## PF3D7_0419900, Phosphatidylinositol 4-kinase, putative, Plasmodium falciparum [B9ZSJ6]

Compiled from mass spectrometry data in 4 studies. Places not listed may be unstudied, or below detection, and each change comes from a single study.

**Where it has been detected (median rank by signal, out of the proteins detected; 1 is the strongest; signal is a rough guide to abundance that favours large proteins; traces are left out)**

gametocytes | #860 of 4300 (1 study)
asexual blood stage (Plasmodium falciparum with Homo sapiens) | #4000 of 5900 (1 study)

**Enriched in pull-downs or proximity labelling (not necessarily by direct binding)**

streptavidin pull-downs from Plasmodium falciparum PfPhIL1-BirA-GFP blood-stage parasites vs streptavidin pull-downs from Plasmodium falciparum 3D7 blood-stage parasites; PhIL1-BirA-GFP with biotin vs wild-type 3D7 with biotin: 3.1× (n=2)
streptavidin pull-downs from schizont-stage Plasmodium falciparum NF54 parasites cultured in human erythrocytes; PfSAMS-GFP-BirA pull-down vs wild-type NF54 control pull-down: quantified only in PfSAMS BioID (n=3)